# DG 37:0

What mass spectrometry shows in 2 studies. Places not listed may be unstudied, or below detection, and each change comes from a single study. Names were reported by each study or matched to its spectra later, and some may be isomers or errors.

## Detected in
sciatic nerve (Mus musculus) — 1 study
supraspinatus muscle (Rattus norvegicus) — 1 study

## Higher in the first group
60 days after rotator cuff tear vs before tear [left supraspinatus muscle of rats]: 2.2× (n=5)